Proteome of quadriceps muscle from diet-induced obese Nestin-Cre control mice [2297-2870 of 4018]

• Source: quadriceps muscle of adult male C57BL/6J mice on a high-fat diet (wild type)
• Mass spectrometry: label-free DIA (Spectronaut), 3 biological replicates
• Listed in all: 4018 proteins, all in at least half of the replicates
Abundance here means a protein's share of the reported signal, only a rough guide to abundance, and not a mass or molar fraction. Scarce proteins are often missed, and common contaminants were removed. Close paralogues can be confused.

Spcs2: 5.8 ppm; Rmnd1: 5.8 ppm; Mybbp1a: 5.8 ppm; Adh1: 5.8 ppm; Ctsl: 5.8 ppm; Alkbh6: 5.8 ppm; Smu1: 5.8 ppm; Mrc1: 5.8 ppm; Ikbip: 5.8 ppm; Srp68: 5.8 ppm; Lamp2: 5.8 ppm; Eefsec: 5.8 ppm; Sugp2: 5.8 ppm; Ubqln1: 5.8 ppm; Hras: 5.8 ppm.
Snx18: 5.8 ppm; Nudt6: 5.8 ppm; Rbm6: 5.7 ppm; Wdr43: 5.7 ppm; Pgap1: 5.7 ppm; Impdh2: 5.7 ppm; Hmox1: 5.7 ppm; Abhd5: 5.7 ppm; Trip10: 5.7 ppm; Myo5a: 5.7 ppm; Itga1: 5.7 ppm; Ybx1: 5.7 ppm; Borcs5: 5.7 ppm; Snx4: 5.7 ppm; Mob1b: 5.6 ppm.
Clic4: 5.6 ppm; Ubl4a: 5.6 ppm; Minpp1: 5.6 ppm; Mapkapk3: 5.6 ppm; Arpc1b: 5.6 ppm; Csrp3: 5.6 ppm; Naa50: 5.6 ppm; Ptcd3: 5.6 ppm; Ndufa6: 5.6 ppm; Vps51: 5.6 ppm; Pxmp2: 5.6 ppm; Rnf14: 5.6 ppm; Picalm: 5.6 ppm; Dnajb2: 5.6 ppm; Mars2: 5.6 ppm.
Tardbp: 5.6 ppm; Rad23b: 5.6 ppm; Hectd1: 5.6 ppm; Gnas: 5.6 ppm; Wdr77: 5.6 ppm; Srp9: 5.6 ppm; Osbpl11: 5.5 ppm; Impact: 5.5 ppm; Yme1l1: 5.5 ppm; Nt5c: 5.5 ppm; Sbds: 5.5 ppm; Pak2: 5.5 ppm; Pef1: 5.5 ppm; Yipf5: 5.5 ppm; Tmed7: 5.5 ppm.
Fus: 5.5 ppm; Gda: 5.5 ppm; Rnf170: 5.5 ppm; Snu13: 5.5 ppm; Psat1: 5.5 ppm; Fyco1: 5.5 ppm; Ppm1f: 5.5 ppm; Oxr1: 5.5 ppm; Mmaa: 5.5 ppm; Stard7: 5.5 ppm; Ckap5: 5.5 ppm; Drg2: 5.4 ppm; Commd2: 5.4 ppm; Cryl1: 5.4 ppm; Eef2k: 5.4 ppm.
Saa4: 5.4 ppm; Lpcat3: 5.4 ppm; Spryd7: 5.4 ppm; Nedd8: 5.4 ppm; Lars2: 5.4 ppm; Gls: 5.4 ppm; Mlst8: 5.4 ppm; Sltm: 5.4 ppm; Dnajb1: 5.4 ppm; Mrpl41: 5.4 ppm; Grsf1: 5.4 ppm; Ctnnb1: 5.4 ppm; Gid8: 5.4 ppm; Alpl: 5.4 ppm; Cdc37l1: 5.4 ppm.
Acacb: 5.3 ppm; Gfus: 5.3 ppm; Ap2b1: 5.3 ppm; Arfgef1: 5.3 ppm; Spg7: 5.3 ppm; Phospho2: 5.3 ppm; St13: 5.3 ppm; Map2k7: 5.3 ppm; Btbd17: 5.3 ppm; Irgm1: 5.3 ppm; Slc35e1: 5.3 ppm; Ppp6r3: 5.3 ppm; Mblac2: 5.3 ppm; Dmxl1: 5.3 ppm; Fga: 5.3 ppm.
Arhgap17: 5.3 ppm; Trappc1: 5.3 ppm; Mpc1: 5.3 ppm; Tmco1: 5.3 ppm; Csnk2a1: 5.3 ppm; Hnrnpdl: 5.3 ppm; Nup155: 5.3 ppm; Ubap2: 5.2 ppm; Timm8b: 5.2 ppm; Polr2a: 5.2 ppm; Pir: 5.2 ppm; Anxa1: 5.2 ppm; Scyl1: 5.2 ppm; Plcb3: 5.2 ppm; Sra1: 5.2 ppm.
Cnot1: 5.2 ppm; Cyp4f39: 5.2 ppm; Rcn2: 5.2 ppm; Dpysl5: 5.2 ppm; Gtpbp1: 5.2 ppm; Celf1: 5.2 ppm; Asap1: 5.2 ppm; Anapc2: 5.2 ppm; Pitpnb: 5.2 ppm; Tns2: 5.2 ppm; Acss3: 5.2 ppm; Mkrn2: 5.2 ppm; Dctn4: 5.2 ppm; Upf1: 5.2 ppm; Smad4: 5.1 ppm.
Srl: 5.1 ppm; Dnajb12: 5.1 ppm; Anp32e: 5.1 ppm; Ppm1l: 5.1 ppm; Atxn10: 5.1 ppm; Siae: 5.1 ppm; Sarnp: 5.1 ppm; Eipr1: 5.1 ppm; Ube2i: 5.1 ppm; Lmf1: 5.1 ppm; Baiap2: 5.1 ppm; Rmnd5a: 5.1 ppm; Tor1aip2: 5.1 ppm; Hnrnpll: 5.1 ppm; Eif3m: 5.1 ppm.
Rbbp4: 5.1 ppm; Snx9: 5.1 ppm; Appl1: 5.1 ppm; Pcolce: 5.1 ppm; Cct5: 5.1 ppm; Mapk14: 5 ppm; Tm9sf3: 5 ppm; Ppid: 5 ppm; Usp8: 5 ppm; Tmx2: 5 ppm; Stub1: 5 ppm; Ak5: 5 ppm; Eps15l1: 5 ppm; Tpm4: 5 ppm; Add3: 5 ppm.
Ubr3: 5 ppm; Rdh14: 5 ppm; Gtpbp3: 5 ppm; Kif21b: 5 ppm; Crbn: 5 ppm; Birc6: 5 ppm; Dap: 5 ppm; Prcc: 5 ppm; Plod3: 5 ppm; Erh: 5 ppm; Npc2: 5 ppm; Slc29a1: 5 ppm; Mon2: 5 ppm; Akr1d1: 5 ppm; Yif1b: 4.9 ppm.
Susd2: 4.9 ppm; Lmod2: 4.9 ppm; Srrm2: 4.9 ppm; Mtif2: 4.9 ppm; Rab3gap1: 4.9 ppm; Asb15: 4.9 ppm; Clic1: 4.9 ppm; Map2k4: 4.9 ppm; Lmnb1: 4.9 ppm; Casp7: 4.9 ppm; Ruvbl1: 4.9 ppm; Rbm3: 4.9 ppm; Cyp27a1: 4.9 ppm; Dhx36: 4.9 ppm; Rsl1d1: 4.9 ppm.
Chchd5: 4.9 ppm; Tppp3: 4.9 ppm; Sgta: 4.9 ppm; Fasn: 4.9 ppm; Pacs1: 4.9 ppm; Abhd10: 4.9 ppm; Dst: 4.9 ppm; Fetub: 4.9 ppm; Prrc2a: 4.9 ppm; Arhgef1: 4.9 ppm; Myo1b: 4.9 ppm; Exosc10: 4.8 ppm; Dpp8: 4.8 ppm; Syne1: 4.8 ppm; Ruvbl2: 4.8 ppm.
Srpk2: 4.8 ppm; Stx17: 4.8 ppm; Trappc11: 4.8 ppm; Eif2b5: 4.8 ppm; Cemip2: 4.8 ppm; Smpdl3b: 4.8 ppm; Vps26a: 4.8 ppm; Pds5b: 4.8 ppm; Rela: 4.8 ppm; Slc2a1: 4.8 ppm; Grin2a: 4.8 ppm; Apof: 4.8 ppm; Nono: 4.8 ppm; Myo1d: 4.8 ppm; Gpaa1: 4.8 ppm.
Hmgcs1: 4.8 ppm; Bcl2l13: 4.8 ppm; Ilf2: 4.8 ppm; Arl8b: 4.8 ppm; Sec61a2: 4.7 ppm; Erlec1: 4.7 ppm; Plbd2: 4.7 ppm; Psme1: 4.7 ppm; Cuedc2: 4.7 ppm; Dlg1: 4.7 ppm; Tamm41: 4.7 ppm; Ppp6r1: 4.7 ppm; Pithd1: 4.7 ppm; Akr1e2: 4.7 ppm; Prune1: 4.7 ppm.
Macroh2a2: 4.7 ppm; Atp6v1c1: 4.7 ppm; Dennd4b: 4.7 ppm; Limd1: 4.7 ppm; Bcam: 4.7 ppm; Smpdl3a: 4.7 ppm; Actr3b: 4.7 ppm; Jak1: 4.7 ppm; Lrrfip1: 4.7 ppm; Pex14: 4.7 ppm; Exoc7: 4.7 ppm; Brcc3: 4.7 ppm; Xpo7: 4.7 ppm; Uox: 4.7 ppm; Tsn: 4.7 ppm.
Mat2b: 4.7 ppm; Tomm5: 4.7 ppm; Cops6: 4.7 ppm; Kidins220: 4.7 ppm; Plxnd1: 4.7 ppm; Srm: 4.7 ppm; Ist1: 4.7 ppm; Mrpl48: 4.6 ppm; Prmt5: 4.6 ppm; Arpc4: 4.6 ppm; Ankfy1: 4.6 ppm; Dhrs1: 4.6 ppm; Vps13c: 4.6 ppm; Rps5: 4.6 ppm; Lrpap1: 4.6 ppm.
Ank1: 4.6 ppm; Serpind1: 4.6 ppm; Bag2: 4.6 ppm; Alg10b: 4.6 ppm; Atp7b: 4.6 ppm; Ap1m1: 4.6 ppm; Ambp: 4.6 ppm; Tfrc: 4.6 ppm; Hdlbp: 4.6 ppm; Trappc5: 4.6 ppm; Stat5b: 4.6 ppm; Filip1: 4.6 ppm; Parva: 4.6 ppm; Nfib: 4.6 ppm; Atxn2: 4.6 ppm.
Vps28: 4.6 ppm; Lima1: 4.6 ppm; Ifi204: 4.6 ppm; Naa25: 4.6 ppm; Apip: 4.6 ppm; Lipt2: 4.5 ppm; Adamts1: 4.5 ppm; Rbbp7: 4.5 ppm; Irgq: 4.5 ppm; Pdlim4: 4.5 ppm; Poglut1: 4.5 ppm; Arhgef10l: 4.5 ppm; Naga: 4.5 ppm; Asl: 4.5 ppm; Ago1: 4.5 ppm.
B2m: 4.5 ppm; Ddx42: 4.5 ppm; Anapc4: 4.5 ppm; Pip4k2a: 4.5 ppm; Asb13: 4.5 ppm; Dazap1: 4.5 ppm; Mrpl33: 4.5 ppm; Arcn1: 4.5 ppm; Enah: 4.5 ppm; Hpd: 4.5 ppm; Sema4a: 4.5 ppm; Smchd1: 4.5 ppm; Abcc4: 4.5 ppm; Spast: 4.5 ppm; Bod1: 4.5 ppm.
Smarca2: 4.5 ppm; Vbp1: 4.5 ppm; Vps13a: 4.5 ppm; Urod: 4.5 ppm; Tex264: 4.5 ppm; Trim32: 4.5 ppm; Ppip5k1: 4.5 ppm; Micos13: 4.5 ppm; Ilf3: 4.5 ppm; Fkbp5: 4.5 ppm; Scfd1: 4.5 ppm; Spart: 4.5 ppm; Serpinf2: 4.5 ppm; Commd5: 4.5 ppm; Pcm1: 4.4 ppm.
Eif2s2: 4.4 ppm; Tatdn1: 4.4 ppm; Shmt1: 4.4 ppm; Myh7b: 4.4 ppm; Gdi1: 4.4 ppm; Pfkp: 4.4 ppm; Ppm1b: 4.4 ppm; Vta1: 4.4 ppm; Ptms: 4.4 ppm; Dpysl3: 4.4 ppm; Aspn: 4.4 ppm; Aox1: 4.4 ppm; Aplp2: 4.4 ppm; Fgf13: 4.4 ppm; Pdia6: 4.4 ppm.
Sult1a1: 4.4 ppm; Npm1: 4.4 ppm; Nkiras2: 4.4 ppm; Wdfy3: 4.4 ppm; Hars2: 4.4 ppm; Inpp4a: 4.4 ppm; Vwa1: 4.4 ppm; Tial1: 4.4 ppm; Washc5: 4.3 ppm; Trappc8: 4.3 ppm; Hsd11b1: 4.3 ppm; Gpr107: 4.3 ppm; Safb: 4.3 ppm; Cfb: 4.3 ppm; Mia2: 4.3 ppm.
Wdr26: 4.3 ppm; S100b: 4.3 ppm; Sbf1: 4.3 ppm; Rcc1l: 4.3 ppm; Aga: 4.3 ppm; Sf1: 4.3 ppm; Alyref: 4.3 ppm; Styx: 4.3 ppm; Numa1: 4.3 ppm; Dctn3: 4.3 ppm; H2-D1: 4.3 ppm; Rab6a: 4.3 ppm; Ate1: 4.3 ppm; Ap1g1: 4.3 ppm; Prrc1: 4.3 ppm.
Nudt2: 4.3 ppm; Stab2: 4.3 ppm; Itch: 4.3 ppm; Svs3b: 4.3 ppm; Sphk2: 4.3 ppm; Oxsm: 4.3 ppm; Man2b1: 4.3 ppm; Pkp4: 4.3 ppm; Fmo1: 4.3 ppm; Abca1: 4.3 ppm; Polr2m: 4.3 ppm; Ppt2: 4.3 ppm; Lasp1: 4.3 ppm; Sirt4: 4.3 ppm; Emc8: 4.3 ppm.
Ccdc47: 4.3 ppm; Igf2r: 4.2 ppm; Ankrd28: 4.2 ppm; Adcy2: 4.2 ppm; Nudc: 4.2 ppm; Hmgcl: 4.2 ppm; 2900026A02Rik: 4.2 ppm; Trip12: 4.2 ppm; Plaat3: 4.2 ppm; Fam114a2: 4.2 ppm; Plcd1: 4.2 ppm; Heatr5a: 4.2 ppm; Ccdc9: 4.2 ppm; Tpmt: 4.2 ppm; Cadm3: 4.2 ppm.
Pfdn1: 4.2 ppm; Uap1l1: 4.2 ppm; Gnpnat1: 4.2 ppm; Pelo: 4.2 ppm; Dcun1d2: 4.2 ppm; Pip5k1a: 4.2 ppm; Iscu: 4.2 ppm; Svs5: 4.2 ppm; Agfg1: 4.2 ppm; Wnk1: 4.2 ppm; Uck1: 4.2 ppm; Atp2b4: 4.2 ppm; Efhd2: 4.2 ppm; Mlip: 4.1 ppm; Rpl31: 4.1 ppm.
Atg9a: 4.1 ppm; Tom1l2: 4.1 ppm; Serpine2: 4.1 ppm; Phax: 4.1 ppm; Clasp1: 4.1 ppm; F12: 4.1 ppm; Sf3b2: 4.1 ppm; Prkag3: 4.1 ppm; Chp1: 4.1 ppm; Cmpk2: 4.1 ppm; Pex16: 4.1 ppm; Maip1: 4.1 ppm; Shc1: 4.1 ppm; Uchl5: 4.1 ppm; Cmtr1: 4.1 ppm.
Rab5a: 4.1 ppm; Tdrkh: 4.1 ppm; Arl6ip1: 4.1 ppm; Cbx1: 4.1 ppm; Itih1: 4.1 ppm; Gpx4: 4.1 ppm; F11r: 4.1 ppm; Cpsf3: 4 ppm; Fam98c: 4 ppm; Optn: 4 ppm; Gabarapl1: 4 ppm; Ptpn1: 4 ppm; Puf60: 4 ppm; Ccdc91: 4 ppm; Alg2: 4 ppm.
Kif1c: 4 ppm; Scn4a: 4 ppm; Ppfibp1: 4 ppm; Spg21: 4 ppm; Timm21: 4 ppm; Acp2: 4 ppm; Slc25a13: 4 ppm; Tubgcp2: 4 ppm; Hnrnpul1: 4 ppm; Ufl1: 4 ppm; Tcp11l1: 4 ppm; ENSMUSG00000116563: 4 ppm; Ifitm3: 4 ppm; Adprhl1: 4 ppm; Slc44a1: 4 ppm.
Babam1: 4 ppm; Aip: 4 ppm; Abcd2: 4 ppm; Fkbp4: 4 ppm; Swi5: 4 ppm; Cd38: 4 ppm; Cstf2: 3.9 ppm; Chmp1a: 3.9 ppm; Sorcs3: 3.9 ppm; Rdh11: 3.9 ppm; Chchd6: 3.9 ppm; Pipox: 3.9 ppm; Psma4: 3.9 ppm; Irf3: 3.9 ppm; Mrpl43: 3.9 ppm.
Tnik: 3.9 ppm; Pecr: 3.9 ppm; Psd3: 3.9 ppm; Sel1l: 3.9 ppm; Ube2h: 3.9 ppm; Hnrnpf: 3.9 ppm; Rrp12: 3.9 ppm; Irs1: 3.9 ppm; Hcfc1: 3.9 ppm; Ncald: 3.9 ppm; Rpl3: 3.9 ppm; Cd9: 3.9 ppm; Nbas: 3.9 ppm; Vezf1: 3.9 ppm; Amy2a5: 3.9 ppm.
Tomm40l: 3.9 ppm; Bnip1: 3.9 ppm; Setd3: 3.9 ppm; Stat3: 3.9 ppm; Ace: 3.9 ppm; Cntnap1: 3.9 ppm; Ciao1: 3.9 ppm; Slc25a51: 3.9 ppm; Scly: 3.8 ppm; Rida: 3.8 ppm; Cops7a: 3.8 ppm; Yipf6: 3.8 ppm; Rhob: 3.8 ppm; Cdv3: 3.8 ppm; Met: 3.8 ppm.
Plbd1: 3.8 ppm; Mrps23: 3.8 ppm; Hdac11: 3.8 ppm; Mrpl55: 3.8 ppm; Abcb4: 3.8 ppm; Nudcd1: 3.8 ppm; Pbld1: 3.8 ppm; Tafazzin: 3.8 ppm; Git1: 3.8 ppm; Lnpk: 3.8 ppm; Renbp: 3.8 ppm; Nrbp1: 3.8 ppm; Mindy2: 3.8 ppm; Eif5b: 3.8 ppm; Stk16: 3.8 ppm.
Ppp6r2: 3.8 ppm; Dcaf11: 3.8 ppm; Gng12: 3.8 ppm; Septin8: 3.8 ppm; Nudt10/Nudt11: 3.8 ppm; Npc1: 3.8 ppm; Capza1: 3.7 ppm; Sec24c: 3.7 ppm; Ap1b1: 3.7 ppm; Nqo2: 3.7 ppm; Hemk2: 3.7 ppm; Efl1: 3.7 ppm; Ncstn: 3.7 ppm; Ndufv3: 3.7 ppm; Zw10: 3.7 ppm.
Ubxn6: 3.7 ppm; Eri3: 3.7 ppm; Gpat3: 3.7 ppm; Gmppa: 3.7 ppm; Pex7: 3.7 ppm; Bcs1l: 3.7 ppm; Haghl: 3.7 ppm; Mtdh: 3.7 ppm; Pcmtd1: 3.7 ppm; Asb10: 3.7 ppm; Scarb2: 3.6 ppm; Adcy9: 3.6 ppm; Upf2: 3.6 ppm; Wdr37: 3.6 ppm; Nup205: 3.6 ppm.
Vps4b: 3.6 ppm; Sf3a3: 3.6 ppm; Srgap3: 3.6 ppm; Dync1li2: 3.6 ppm; Skt: 3.6 ppm; Gsk3b: 3.6 ppm; Dpm1: 3.6 ppm; Pomgnt2: 3.6 ppm; Gemin5: 3.6 ppm; Ccdc93: 3.6 ppm; Dcps: 3.6 ppm; Eif5: 3.6 ppm; Pfdn6: 3.6 ppm; Smpd4: 3.6 ppm; Pgm3: 3.6 ppm.
Gbf1: 3.6 ppm; Arfip1: 3.6 ppm; Fam120b: 3.6 ppm; Amdhd2: 3.6 ppm.